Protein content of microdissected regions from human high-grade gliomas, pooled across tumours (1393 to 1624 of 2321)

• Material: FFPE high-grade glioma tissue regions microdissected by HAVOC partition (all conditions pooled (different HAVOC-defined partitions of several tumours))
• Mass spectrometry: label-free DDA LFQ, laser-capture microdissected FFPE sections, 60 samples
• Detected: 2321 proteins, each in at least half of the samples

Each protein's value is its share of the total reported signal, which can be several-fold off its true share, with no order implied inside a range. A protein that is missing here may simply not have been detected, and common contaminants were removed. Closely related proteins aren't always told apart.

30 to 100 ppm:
AASDHPPT (L-aminoadipate-semialdehyde dehydrogenase-phosphopantetheinyl transferase) [Q9NRN7]; ABCE1 (ATP-binding cassette sub-family E member 1) [P61221]; ABHD10 (Palmitoyl-protein thioesterase ABHD10, mitochondrial) [Q9NUJ1]; ACACA (Acetyl-CoA carboxylase 1) [Q13085]; ACIN1 (Apoptotic chromatin condensation inducer in the nucleus) [Q9UKV3]; ACOT13 (Acyl-coenzyme A thioesterase 13) [Q9NPJ3]; ACOT9 (Acyl-coenzyme A thioesterase 9, mitochondrial) [Q9Y305]; ADPRS (ADP-ribosylhydrolase ARH3) [Q9NX46]; AGL (Glycogen debranching enzyme) [P35573]; AIMP1 (Aminoacyl tRNA synthase complex-interacting multifunctional protein 1) [Q12904]; AMPD2 (AMP deaminase 2) [Q01433]; ANXA11 (Annexin A11) [P50995]; AP3B1 (AP-3 complex subunit beta-1) [O00203]; APOH (Beta-2-glycoprotein 1) [P02749]; APOL2 (Apolipoprotein L2) [Q9BQE5]; ARF6 (ADP-ribosylation factor 6) [P62330]; ARHGEF2 (Rho guanine nucleotide exchange factor 2) [Q92974]; ARL2 (ADP-ribosylation factor-like protein 2) [P36404]; ARL8A (ADP-ribosylation factor-like protein 8A) [Q96BM9]; ATG3 (Ubiquitin-like-conjugating enzyme ATG3) [Q9NT62]; ATP2B1 (Plasma membrane calcium-transporting ATPase 1) [P20020]; ATP2B2 (Plasma membrane calcium-transporting ATPase 2) [Q01814]; ATP6V1G1 (V-type proton ATPase subunit G 1) [O75348]; ATP6V1H (V-type proton ATPase subunit H) [Q9UI12]; BBOX1 (Gamma-butyrobetaine dioxygenase) [O75936].
BCKDHA (2-oxoisovalerate dehydrogenase subunit alpha, mitochondrial) [P12694]; BCLAF1 (Bcl-2-associated transcription factor 1) [Q9NYF8]; BCS1L (Mitochondrial chaperone BCS1) [Q9Y276]; BOLA2 (BolA-like protein 2) [Q9H3K6]; BROX (BRO1 domain-containing protein BROX) [Q5VW32]; C11orf54 (Ester hydrolase C11orf54) [Q9H0W9]; C1QB (Complement C1q subcomponent subunit B) [P02746]; CADM3 (Cell adhesion molecule 3) [Q8N126]; CADM4 (Cell adhesion molecule 4) [Q8NFZ8]; CAP2 (Adenylyl cyclase-associated protein 2) [P40123]; CAPN5 (Calpain-5) [O15484]; CBFB (Core-binding factor subunit beta) [Q13951]; CDC5L (Cell division cycle 5-like protein) [Q99459]; CDKN2C (Cyclin-dependent kinase 4 inhibitor C) [P42773]; CFAP20 (Cilia- and flagella-associated protein 20) [Q9Y6A4]; CFB (Complement factor B) [P00751]; CHMP2A (Charged multivesicular body protein 2a) [O43633]; CKAP5 (Cytoskeleton-associated protein 5) [Q14008]; CLTB (Clathrin light chain B) [P09497]; CNPY2 (Protein canopy homolog 2) [Q9Y2B0]; CNPY4 (Protein canopy homolog 4) [Q8N129]; CNTNAP1 (Contactin-associated protein 1) [P78357]; COL4A1 (Collagen alpha-1(IV) chain) [P02462]; COL6A2 (Collagen alpha-2(VI) chain) [P12110]; COPS6 (COP9 signalosome complex subunit 6) [Q7L5N1].
CSPG4 (Chondroitin sulfate proteoglycan 4) [Q6UVK1]; CTNNA2 (Catenin alpha-2) [P26232]; CUL1 (Cullin-1) [Q13616]; CYB5R1 (NADH-cytochrome b5 reductase 1) [Q9UHQ9]; CYBRD1 (Plasma membrane ascorbate-dependent reductase CYBRD1) [Q53TN4]; DHRS7 (Dehydrogenase/reductase SDR family member 7) [Q9Y394]; DLG4 (Disks large homolog 4) [P78352]; DNAJA1 (DnaJ homolog subfamily A member 1) [P31689]; DNAJB11 (DnaJ homolog subfamily B member 11) [Q9UBS4]; DNAJC8 (DnaJ homolog subfamily C member 8) [O75937]; DNPEP (Aspartyl aminopeptidase) [Q9ULA0]; DNPH1 (5-hydroxymethyl-dUMP N-hydrolase) [O43598]; DRG1 (Developmentally-regulated GTP-binding protein 1) [Q9Y295]; ECHDC1 (Ethylmalonyl-CoA decarboxylase) [Q9NTX5]; ECI1 (Enoyl-CoA delta isomerase 1, mitochondrial) [P42126]; EDF1 (Endothelial differentiation-related factor 1) [O60869]; EEA1 (Early endosome antigen 1) [Q15075]; EFCAB5 (EF-hand calcium-binding domain-containing protein 5) [A4FU69]; EHD3 (EH domain-containing protein 3) [Q9NZN3]; EHD4 (EH domain-containing protein 4) [Q9H223]; ELOC (Elongin-C) [Q15369]; EMD (Emerin) [P50402]; EPN1 (Epsin-1) [Q9Y6I3]; FAM120A (Constitutive coactivator of PPAR-gamma-like protein 1) [Q9NZB2]; FARP1 (FERM, ARHGEF and pleckstrin domain-containing protein 1) [Q9Y4F1].
FKBP2 (Peptidyl-prolyl cis-trans isomerase FKBP2) [P26885]; FKBP9 (Peptidyl-prolyl cis-trans isomerase FKBP9) [O95302]; FMR1 (Fragile X messenger ribonucleoprotein 1) [Q06787]; FN3K (Fructosamine-3-kinase) [Q9H479]; G3BP2 (Ras GTPase-activating protein-binding protein 2) [Q9UN86]; GAB1 (GRB2-associated-binding protein 1) [Q13480]; GABARAPL2 (Gamma-aminobutyric acid receptor-associated protein-like 2) [P60520]; GALK1 (Galactokinase) [P51570]; GCLC (Glutamate--cysteine ligase catalytic subunit) [P48506]; GDAP1 (Ganglioside-induced differentiation-associated protein 1) [Q8TB36]; GJA1 (Gap junction alpha-1 protein) [P17302]; GLG1 (Golgi apparatus protein 1) [Q92896]; GNB4 (Guanine nucleotide-binding protein subunit beta-4) [Q9HAV0]; GPHN (Gephyrin) [Q9NQX3]; GPX4 (Phospholipid hydroperoxide glutathione peroxidase GPX4) [P36969]; GTF2I (General transcription factor II-I) [P78347]; GUK1 (Guanylate kinase) [Q16774]; HEBP2 (Heme-binding protein 2) [Q9Y5Z4]; HIP1R (Huntingtin-interacting protein 1-related protein) [O75146]; HMGB3 (High mobility group protein B3) [O15347]; HMGN4 (High mobility group nucleosome-binding domain-containing protein 4) [O00479]; HS1BP3 (HCLS1-binding protein 3) [Q53T59]; HSD17B12 (Very-long-chain 3-oxoacyl-CoA reductase) [Q53GQ0]; HSDL1 (Inactive hydroxysteroid dehydrogenase-like protein 1) [Q3SXM5]; HSPA12A (Heat shock 70 kDa protein 12A) [O43301].
HSPA4L (Heat shock 70 kDa protein 4L) [O95757]; HSPB6 (Heat shock protein beta-6) [O14558]; IFI16 (Gamma-interferon-inducible protein 16) [Q16666]; IGHV1-46/IGHV1-8/IGHV1-3/… (Immunoglobulin heavy variable 1-46) [P01743]; IMPA1 (Inositol monophosphatase 1) [P29218]; ITIH2 (Inter-alpha-trypsin inhibitor heavy chain H2) [P19823]; JPT1 (Jupiter microtubule associated homolog 1) [Q9UK76]; JPT2 (Jupiter microtubule associated homolog 2) [Q9H910]; KBTBD11 (Kelch repeat and BTB domain-containing protein 11) [O94819]; KDSR (3-ketodihydrosphingosine reductase) [Q06136]; KLC1 (Kinesin light chain 1) [Q07866]; KNG1 (Kininogen-1) [P01042]; LAMB1 (Laminin subunit beta-1) [P07942]; LCP1 (Plastin-2) [P13796]; LMAN1 (Protein ERGIC-53) [P49257]; LNPK (Endoplasmic reticulum junction formation protein lunapark) [Q9C0E8]; LUC7L2 (Putative RNA-binding protein Luc7-like 2) [Q9Y383]; MANF (Mesencephalic astrocyte-derived neurotrophic factor) [P55145]; MAPRE3 (Microtubule-associated protein RP/EB family member 3) [Q9UPY8]; MAVS (Mitochondrial antiviral-signaling protein) [Q7Z434]; MBD3 (Methyl-CpG-binding domain protein 3) [O95983]; MCAM (Cell surface glycoprotein MUC18) [P43121]; MCM5 (DNA replication licensing factor MCM5) [P33992]; MCM7 (DNA replication licensing factor MCM7) [P33993]; MYG1 (MYG1 exonuclease) [Q9HB07].
NCKAP1 (Nck-associated protein 1) [Q9Y2A7]; NDUFA2 (NADH dehydrogenase [ubiquinone] 1 alpha subcomplex subunit 2) [O43678]; NDUFA6 (NADH dehydrogenase [ubiquinone] 1 alpha subcomplex subunit 6) [P56556]; NIBAN2 (Protein Niban 2) [Q96TA1]; NPLOC4 (Nuclear protein localization protein 4 homolog) [Q8TAT6]; NRGN (Neurogranin) [Q92686]; NUCB1 (Nucleobindin-1) [Q02818]; NUDC (Nuclear migration protein nudC) [Q9Y266]; NUP210 (Nuclear pore membrane glycoprotein 210) [Q8TEM1]; OPA1 (Dynamin-like GTPase OPA1, mitochondrial) [O60313]; PAK2 (Serine/threonine-protein kinase PAK 2) [Q13177]; PAXX (Protein PAXX) [Q9BUH6]; PCCA (Propionyl-CoA carboxylase alpha chain, mitochondrial) [P05165]; PCCB (Propionyl-CoA carboxylase beta chain, mitochondrial) [P05166]; PCSK1N (ProSAAS) [Q9UHG2]; PDCD6 (Programmed cell death protein 6) [O75340]; PDE12 (2',5'-phosphodiesterase 12) [Q6L8Q7]; PDLIM5 (PDZ and LIM domain protein 5) [Q96HC4]; PELP1 (Proline-, glutamic acid- and leucine-rich protein 1) [Q8IZL8]; PFDN1 (Prefoldin subunit 1) [O60925]; PHYHD1 (Phytanoyl-CoA dioxygenase domain-containing protein 1) [Q5SRE7]; PIP4K2A (Phosphatidylinositol 5-phosphate 4-kinase type-2 alpha) [P48426]; PIPOX (Peroxisomal sarcosine oxidase) [Q9P0Z9]; PLD3 (5'-3' exonuclease PLD3) [Q8IV08]; PLPP3 (Phospholipid phosphatase 3) [O14495].
PML (Protein PML) [P29590]; PMP2 (Myelin P2 protein) [P02689]; PNPLA6 (Patatin-like phospholipase domain-containing protein 6) [Q8IY17]; POLR2H (DNA-directed RNA polymerases I, II, and III subunit RPABC3) [P52434]; PPIL1 (Peptidyl-prolyl cis-trans isomerase-like 1) [Q9Y3C6]; PPP1R9B (Neurabin-2) [Q96SB3]; PPP3R1 (Calcineurin subunit B type 1) [P63098]; PRKAA1 (5'-AMP-activated protein kinase catalytic subunit alpha-1) [Q13131]; PRMT1 (Protein arginine N-methyltransferase 1) [Q99873]; PRPF6 (Pre-mRNA-processing factor 6) [O94906]; PSMB8 (Proteasome subunit beta type-8) [P28062]; PSMB9 (Proteasome subunit beta type-9) [P28065]; PSMD4 (26S proteasome non-ATPase regulatory subunit 4) [P55036]; PSME3 (Proteasome activator complex subunit 3) [P61289]; PTPRF (Receptor-type tyrosine-protein phosphatase F) [P10586]; RAB3A (Ras-related protein Rab-3A) [P20336]; RAB5B (Ras-related protein Rab-5B) [P61020]; RARS1 (Arginine--tRNA ligase, cytoplasmic) [P54136]; RHEB (GTP-binding protein Rheb) [Q15382]; RHOB (Rho-related GTP-binding protein RhoB) [P62745]; RHOT1 (Mitochondrial Rho GTPase 1) [Q8IXI2]; RNPEP (Aminopeptidase B) [Q9H4A4]; ROCK2 (Rho-associated protein kinase 2) [O75116]; RRAGB/RRAGA (Ras-related GTP-binding protein B) [Q5VZM2]; RTCA (RNA 3'-terminal phosphate cyclase) [O00442].
RTN1 (Reticulon-1) [Q16799]; SAFB (Scaffold attachment factor B1) [Q15424]; SAR1B (Small COPII coat GTPase SAR1B) [Q9Y6B6]; SCG2 (Secretogranin-2) [P13521]; SCP2 (Sterol carrier protein 2) [P22307]; SCRIB (Protein scribble homolog) [Q14160]; SELENOH (Selenoprotein H) [Q8IZQ5]; SERPING1 (Plasma protease C1 inhibitor) [P05155]; SEZ6L (Seizure 6-like protein) [Q9BYH1]; SF1 (Splicing factor 1) [Q15637]; SF3A1 (Splicing factor 3A subunit 1) [Q15459]; SF3B1 (Splicing factor 3B subunit 1) [O75533]; SF3B2 (Splicing factor 3B subunit 2) [Q13435]; SF3B6 (Splicing factor 3B subunit 6) [Q9Y3B4]; SGTA (Small glutamine-rich tetratricopeptide repeat-containing protein alpha) [O43765]; SLC25A22 (Mitochondrial glutamate carrier 1) [Q9H936]; SMARCA5 (SWI/SNF-related matrix-associated actin-dependent regulator of chromatin subfamily A member 5) [O60264]; SMARCC2 (SWI/SNF complex subunit SMARCC2) [Q8TAQ2]; SNCG (Gamma-synuclein) [O76070]; SNRPA1 (U2 small nuclear ribonucleoprotein A') [P09661]; SNTA1 (Alpha-1-syntrophin) [Q13424]; SNX27 (Sorting nexin-27) [Q96L92]; SON (Protein SON) [P18583]; SPARC (SPARC) [P09486]; SPCS2 (Signal peptidase complex subunit 2) [Q15005].
STAT3 (Signal transducer and activator of transcription 3) [P40763]; STOM (Stomatin) [P27105]; STOML2 (Stomatin-like protein 2, mitochondrial) [Q9UJZ1]; STT3B (Dolichyl-diphosphooligosaccharide--protein glycosyltransferase subunit STT3B) [Q8TCJ2]; SYP (Synaptophysin) [P08247]; SYT1 (Synaptotagmin-1) [P21579]; TAGLN (Transgelin) [Q01995]; TCEAL3 (Transcription elongation factor A protein-like 3) [Q969E4]; TCERG1 (Transcription elongation regulator 1) [O14776]; TGM2 (Protein-glutamine gamma-glutamyltransferase 2) [P21980]; THUMPD1 (THUMP domain-containing protein 1) [Q9NXG2]; TIA1 (Cytotoxic granule associated RNA binding protein TIA1) [P31483]; TJP2 (Tight junction protein 2) [Q9UDY2]; TMED10 (Transmembrane emp24 domain-containing protein 10) [P49755]; TNR (Tenascin-R) [Q92752]; TPT1 (Translationally-controlled tumor protein) [P13693]; TRIM9 (E3 ubiquitin-protein ligase TRIM9) [Q9C026]; TTLL12 (Tubulin--tyrosine ligase-like protein 12) [Q14166]; TXNRD1 (Thioredoxin reductase 1, cytoplasmic) [Q16881]; TYMP (Thymidine phosphorylase) [P19971]; UBA6 (Ubiquitin-like modifier-activating enzyme 6) [A0AVT1]; UBTF (Nucleolar transcription factor 1) [P17480]; UFL1 (E3 UFM1-protein ligase 1) [O94874]; UROD (Uroporphyrinogen decarboxylase) [P06132]; USP39 (Ubiquitin carboxyl-terminal hydrolase 39) [Q53GS9].
USP7 (Ubiquitin carboxyl-terminal hydrolase 7) [Q93009]; VPS29 (Vacuolar protein sorting-associated protein 29) [Q9UBQ0]; WASF2 (Actin-binding protein WASF2) [Q9Y6W5]; WDR77 (Methylosome protein WDR77) [Q9BQA1]; XPNPEP1 (Xaa-Pro aminopeptidase 1) [Q9NQW7]; ZBTB20 (Zinc finger and BTB domain-containing protein 20) [Q9HC78]; ZC3HAV1 (Zinc finger CCCH-type antiviral protein 1) [Q7Z2W4].